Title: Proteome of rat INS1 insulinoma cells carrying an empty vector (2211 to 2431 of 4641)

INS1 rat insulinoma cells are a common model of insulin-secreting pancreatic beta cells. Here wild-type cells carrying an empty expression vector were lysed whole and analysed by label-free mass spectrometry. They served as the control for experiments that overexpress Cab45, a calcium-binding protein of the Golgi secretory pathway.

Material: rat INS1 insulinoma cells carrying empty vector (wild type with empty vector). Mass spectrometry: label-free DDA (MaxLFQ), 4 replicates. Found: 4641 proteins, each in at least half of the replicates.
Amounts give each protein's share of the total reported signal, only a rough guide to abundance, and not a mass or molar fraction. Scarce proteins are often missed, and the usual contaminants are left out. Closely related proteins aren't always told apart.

DnaJ homolog subfamily C member 10 (Dnajc10): 32 ppm; Alkyldihydroxyacetonephosphate synthase, peroxisomal (Agps): 31 ppm; DNA ligase 1 (Lig1): 31 ppm; Bifunctional arginine demethylase and lysyl-hydroxylase JMJD6 (Jmjd6): 31 ppm; Golgi-resident adenosine 3',5'-bisphosphate 3'-phosphatase (Bpnt2): 31 ppm; Single-stranded DNA-binding protein, mitochondrial (Ssbp1): 31 ppm; Proteasomal ubiquitin receptor ADRM1 (Adrm1): 31 ppm; FAST kinase domain-containing protein 4 (Tbrg4): 31 ppm; cGMP-dependent 3',5'-cyclic phosphodiesterase (Pde2a): 31 ppm; Nucleoside diphosphate kinase (Nme3): 31 ppm; UTP14A small subunit processome component (Utp14a): 31 ppm; Histone PARylation factor 1 (Hpf1): 31 ppm; cAMP-dependent protein kinase type II-beta regulatory subunit (Prkar2b): 31 ppm; Ras-related protein Rab-5A (Rab5a): 31 ppm; Large ribosomal subunit protein mL45 (Mrpl45): 31 ppm; WD repeat-containing protein 75 (Wdr75): 31 ppm; Migration and invasion enhancer 1 (Mien1): 31 ppm; Irgq: 31 ppm; Ral GTPase-activating protein subunit alpha-2 (Ralgapa2): 31 ppm; Phospholipid hydroperoxide glutathione peroxidase (Gpx4): 31 ppm; Sialate O-acetylesterase (Siae): 31 ppm; Family with sequence similarity 241 member B, pseudogene 1 (Fam241b): 31 ppm.
Golgin subfamily A member 2 (Golga2): 31 ppm; Ataxin 2 (Atxn2): 31 ppm; Polr1c: 31 ppm; Charged multivesicular body protein 5 (Chmp5): 31 ppm; Microfibrillar-associated protein 1A (Mfap1a): 31 ppm; Auxilin (Dnajc6): 31 ppm; Ribosome biogenesis regulatory protein homolog (Rrs1): 30 ppm; Protein archease (Zbtb8os): 30 ppm; 45 kDa calcium-binding protein (Sdf4): 30 ppm; Protein canopy homolog 3 (Cnpy3): 30 ppm; Fragile X messenger ribonucleoprotein 1 (Fmr1): 30 ppm; Ribosome production factor 2 homolog (Rpf2): 30 ppm; IST1 homolog (Ist1): 30 ppm; Mitochondrial glutamate carrier 1 (Slc25a22): 30 ppm; Ubiquitin-like protein 7 (Ubl7): 30 ppm; Large ribosomal subunit protein uL3m (Mrpl3): 30 ppm; High affinity cationic amino acid transporter 1 (Slc7a1): 30 ppm; B-cell receptor-associated protein (Bcap29): 30 ppm; Prefoldin subunit 1 (Pfdn1): 30 ppm; Protein MIX23 (Mix23): 30 ppm; Peripheral plasma membrane protein CASK (Cask): 30 ppm; Abl interactor 1 (Abi1): 30 ppm.
Dimt1: 30 ppm; Signal peptidase complex subunit 1 (Spcs1): 30 ppm; Methylglutaconyl-CoA hydratase, mitochondrial (Auh): 30 ppm; RNA polymerase II-associated protein 3 (Rpap3): 30 ppm; Cytochrome b-c1 complex subunit 8 (Uqcrq): 30 ppm; TGF-beta activated kinase 1/MAP3K7 binding protein 1 (Tab1): 30 ppm; Golgi associated, gamma adaptin ear containing, ARF binding protein 1 (Gga1): 30 ppm; ATP-dependent RNA helicase DDX54 (Ddx54): 30 ppm; Mitochondrial Rho GTPase (Rhot1): 30 ppm; Phosphomannomutase (Pmm2): 30 ppm; Smap2 protein (Smap2): 30 ppm; E3 ubiquitin-protein ligase TRIP12 (Trip12): 30 ppm; Ectonucleoside triphosphate diphosphohydrolase 3 (Entpd3): 30 ppm; Junction plakoglobin (Jup): 30 ppm; ATPase family AAA domain-containing protein 2 (Atad2): 30 ppm; Mapk-regulated corepressor-interacting protein 1 (Mcrip1): 30 ppm; Acyl-coenzyme A thioesterase 8 (Acot8): 30 ppm; Polymerase delta-interacting protein 2 (Poldip2): 29 ppm; Synapse-associated protein 1 (Syap1): 29 ppm; Transcription factor p65 (Rela): 29 ppm; Actin-related protein 10 (Actr10): 29 ppm; Protein 4.1 (Epb41): 29 ppm.
Putative phospholipase B-like 2 (Plbd2): 29 ppm; DNA ligase (Lig3): 29 ppm; Protein associated with LIN7 2, MAGUK p55 family member (Pals2): 29 ppm; Deoxyhypusine hydroxylase (Dohh): 29 ppm; Aminopeptidase N (Anpep): 29 ppm; Cytochrome b-c1 complex subunit 6, mitochondrial (Uqcrh): 29 ppm; Protein unc-45 homolog A (Unc45a): 29 ppm; Protein IWS1 homolog (Iws1): 29 ppm; NADH dehydrogenase [ubiquinone] 1 beta subcomplex subunit 1 (Ndufb1): 29 ppm; Protein SHQ1 homolog (Shq1): 29 ppm; Ferrochelatase (Fech): 29 ppm; Polypyrimidine tract-binding protein 2 (Ptbp2): 29 ppm; YLP motif-containing protein 1 (Ylpm1): 29 ppm; COP9 signalosome subunit 7A (Cops7a): 29 ppm; ER membrane protein complex subunit 3 (Emc3): 29 ppm; Synaptotagmin-7 (Syt7): 29 ppm; Ankyrin repeat domain 44 (Ankrd44): 29 ppm; Protein pelota homolog (Pelo): 29 ppm; Membrane-associated progesterone receptor component 2 (Pgrmc2): 29 ppm; Histone-lysine N-methyltransferase 2D (Kmt2d): 29 ppm; Vesicle-associated membrane protein 7 (Vamp7): 29 ppm; Sodium/potassium-transporting ATPase subunit beta-3 (Atp1b3): 29 ppm.
Synaptosomal-associated protein (Snap29): 29 ppm; Endoplasmic reticulum membrane protein complex subunit 7 (Emc7): 29 ppm; Kelch-like protein 22 (Klhl22): 28 ppm; Protein disulfide isomerase Creld2 (Creld2): 28 ppm; Zinc finger CCHC domain-containing protein 8 (Zcchc8): 28 ppm; Large ribosomal subunit protein uL22m (Mrpl22): 28 ppm; Negative elongation factor complex member C/D (Nelfcd): 28 ppm; Serine/threonine-protein phosphatase PP1-gamma catalytic subunit (Ppp1cc): 28 ppm; Rfk: 28 ppm; Serine/threonine-protein kinase N1 (Pkn1): 28 ppm; Cyclin-dependent kinases regulatory subunit (LOC100362620): 28 ppm; Thyroid hormone receptor interactor 11 (Trip11): 28 ppm; Lipoma-preferred partner homolog (Lpp): 28 ppm; Protein kinase C and casein kinase substrate in neurons protein 1 (Pacsin1): 28 ppm; Dihydrolipoamide acetyltransferase component of pyruvate dehydrogenase complex (Dbt): 28 ppm; Tetraspanin (Tspan7): 28 ppm; Mitotic arrest deficient 1 like 1 (Mad1l1): 28 ppm; Serine/threonine-protein phosphatase 4 catalytic subunit (Ppp4c): 28 ppm; small monomeric GTPase (Rab37): 28 ppm; Psmg4 protein (Psmg4): 28 ppm; Large ribosomal subunit protein mL41 (Mrpl41): 28 ppm; NHL repeat-containing protein 2 (Nhlrc2): 28 ppm.
DBIRD complex subunit ZNF326 (Zfp326): 28 ppm; LOC100911267: 28 ppm; Probable RNA-binding protein EIF1AD (Eif1ad): 28 ppm; Tumor protein p53-inducible protein 11 (Tp53i11): 28 ppm; Tripartite motif-containing 33 (Trim33): 28 ppm; Testis expressed 10 (Tex10): 28 ppm; Enoyl-[acyl-carrier-protein] reductase, mitochondrial (Mecr): 28 ppm; Bifunctional coenzyme A synthase (Coasy): 28 ppm; Flotillin-1 (Flot1): 28 ppm; COMM domain containing 9 (Commd9): 28 ppm; Cell division cycle 34, ubiqiutin conjugating enzyme (Cdc34): 28 ppm; Clusterin (Clu): 28 ppm; Methyl-CpG binding domain protein 2 (Mbd2): 28 ppm; BRISC and BRCA1-A complex member 1 (Babam1): 28 ppm; DEP domain containing MTOR-interacting protein (Deptor): 28 ppm; Mrpl50: 28 ppm; Chromatin modification-related protein MEAF6 (Meaf6): 28 ppm; Tubulin gamma complex component 3 (Tubgcp3): 28 ppm; LSM2 homolog, U6 small nuclear RNA and mRNA degradation associated (Lsm2): 28 ppm; PDZK1-interacting protein 1 (Pdzk1ip1): 28 ppm; Chromatin target of PRMT1 protein (Chtop): 27 ppm; Thiopurine S-methyltransferase (Tpmt): 27 ppm.
PYM homolog 1, exon junction complex associated factor (Pym1): 27 ppm; Serine/threonine-protein kinase MARK2 (Mark2): 27 ppm; Coronin-7 (Coro7): 27 ppm; Hyaluronan and proteoglycan link protein 4 (Hapln4): 27 ppm; Histone H1.0 (H1-0): 27 ppm; Protein S100-A5 (S100a5): 27 ppm; Small ubiquitin-related modifier 3 (Sumo3): 27 ppm; OCIA domain containing 2 (Ociad2): 27 ppm; GRB10 interacting GYF protein 1 (Gigyf1): 27 ppm; Trefoil factor 3 (Tff3): 27 ppm; CCR4-NOT transcription complex, subunit 3 (Cnot3): 27 ppm; Dcaf7: 27 ppm; Replication protein A3 (Rpa3): 27 ppm; dipeptidyl-peptidase IV (Dpp9): 27 ppm; Vacuolar protein sorting-associated protein 4A (Vps4a): 27 ppm; SR-related and CTD-associated factor 8 (Scaf8): 27 ppm; BAR/IMD domain-containing adapter protein 2-like 1 (Baiap2l1): 27 ppm; Kinesin-like protein (Kif23): 27 ppm; V-type proton ATPase subunit F (Atp6v1f): 27 ppm; DDHD domain containing 2 (Ddhd2): 27 ppm; MIA SH3 domain ER export factor 2 (Mia2): 27 ppm; EF-hand domain-containing protein D2 (Efhd2): 27 ppm.
WD repeat-containing protein 18 (Wdr18): 27 ppm; Methylosome protein WDR77 (Wdr77): 27 ppm; Xaa-Pro dipeptidase (Pepd): 27 ppm; Tensin 3 (Tns3): 27 ppm; Ras-related protein Rab-35 (Rab35): 27 ppm; DNA primase (Prim1): 27 ppm; Neuronal migration protein doublecortin (Dcx): 27 ppm; Nipsnap homolog 1 (Nipsnap1): 27 ppm; IQ motif containing GTPase activating protein 3 (Iqgap3): 27 ppm; Poly [ADP-ribose] polymerase (Parp14): 27 ppm; Actin, beta-like 2 (Actbl2): 27 ppm; YTH domain-containing family protein (Ythdf2): 27 ppm; Enhancer of mRNA-decapping protein 3 (Edc3): 27 ppm; Peptidyl-prolyl cis-trans isomerase (Fkbp11): 26 ppm; Mid1-interacting protein 1 (Mid1ip1): 26 ppm; Melanoma-associated antigen D1 (Maged1): 26 ppm; Protein OS-9 (Os9): 26 ppm; SAFB-like transcription modulator (Sltm): 26 ppm; 2-methoxy-6-polyprenyl-1,4-benzoquinol methylase, mitochondrial (Coq5): 26 ppm; Serine/threonine-protein phosphatase 2A 56 kDa regulatory subunit (Ppp2r5a): 26 ppm; Thioredoxin reductase-like selenoprotein T (Selenot): 26 ppm; THO complex subunit 6 homolog (Thoc6): 26 ppm.
Mothers against decapentaplegic homolog 5 (Smad5): 26 ppm; Serine/threonine-protein phosphatase 2A catalytic subunit alpha isoform (Ppp2ca): 26 ppm; Ubiquitin carboxyl-terminal hydrolase 10 (Usp10): 26 ppm; Protein regulator of cytokinesis 1 (Prc1): 26 ppm; CLIP-associating protein 2 (Clasp2): 26 ppm; Crooked neck-like protein 1 (Crnkl1): 26 ppm; Cleavage and polyadenylation specific factor 3 (Cpsf3): 26 ppm; Cytochrome c oxidase subunit 1 (Mt-co1): 26 ppm; Cap-specific mRNA (nucleoside-2'-O-)-methyltransferase 1 (Cmtr1): 26 ppm; Lamtor2: 26 ppm; Histone acetyltransferase KAT7 (Kat7): 26 ppm; ADP-ribosylation factor-like protein 8B (Arl8b): 26 ppm; Dual specificity protein phosphatase 23 (Dusp23): 26 ppm; Nucleoporin NUP35 (Nup35): 26 ppm; ubiquitinyl hydrolase 1 (Otud6b): 26 ppm; RWD domain-containing protein 4 (Rwdd4): 26 ppm; 2',3'-cyclic-nucleotide 3'-phosphodiesterase (Cnp): 26 ppm; L-lactate dehydrogenase B chain (Ldhb): 26 ppm; Mitochondrial intermembrane space import and assembly protein 40 (Chchd4): 26 ppm; WASH complex subunit 1 (Washc1): 26 ppm; Cleavage stimulation factor subunit 1 (Cstf1): 26 ppm; Latexin (Lxn): 26 ppm.
LAS1-like, ribosome biogenesis factor (Las1l): 26 ppm; Activating transcription factor 1 (Atf1): 26 ppm; Large ribosomal subunit protein bL9m (Mrpl9): 26 ppm; Pumilio homolog 1 (Pum1): 26 ppm; Family with sequence similarity 169, member A (Fam169a): 26 ppm; Deoxyhypusine synthase (Dhps): 26 ppm; Protein-tyrosine kinase 2-beta (Ptk2b): 26 ppm; Desmoglein 2 (Dsg2): 26 ppm; Glutathione S-transferase LANCL1 (Lancl1): 26 ppm; Argininosuccinate lyase (Asl): 26 ppm; V-type proton ATPase subunit S1 (Atp6ap1): 26 ppm; Regulatory associated protein of MTOR, complex 1 (Rptor): 26 ppm; Sulfhydryl oxidase (Qsox2): 26 ppm; H/ACA ribonucleoprotein complex subunit 1 (Gar1): 26 ppm; Interferon stimulated exonuclease gene 20 (Isg20): 26 ppm; Sigma non-opioid intracellular receptor 1 (Sigmar1): 26 ppm; Retinoblastoma-binding protein 5 (Rbbp5): 26 ppm; Protein LTV1 homolog (Ltv1): 26 ppm; Dolichol-phosphate mannosyltransferase subunit 1 (Dpm1): 26 ppm; Proteasome assembly chaperone 1 (Psmg1): 26 ppm; von Willebrand factor A domain-containing protein 5A (Vwa5al1): 26 ppm; Ubiquinol-cytochrome-c reductase complex assembly factor 2 (Uqcc2): 26 ppm.
3-phosphoinositide-dependent protein kinase 1 (Pdpk1): 26 ppm.